Title: COX4I1 – Cytochrome c oxidase subunit 4 in Felis catus

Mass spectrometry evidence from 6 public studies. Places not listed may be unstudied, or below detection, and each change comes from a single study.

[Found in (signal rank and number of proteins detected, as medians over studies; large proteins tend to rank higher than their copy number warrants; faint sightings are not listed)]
- skeletal muscle; no. 69 of 2100 (1 study)
- oocytes; no. 180 of 3200 (1 study)
- heart; no. 120 of 530 (1 study)
- renal medulla; no. 320 of 2400 (1 study)
- renal cortex; no. 350 of 2600 (1 study)
- brain; no. 460 of 1300 (1 study)
- connective tissue; no. 970 of 1800 (1 study)

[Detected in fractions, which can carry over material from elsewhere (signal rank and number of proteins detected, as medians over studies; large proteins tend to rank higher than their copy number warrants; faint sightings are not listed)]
- kidney, amyloid fibril extract; no. 91 of 390 (1 study)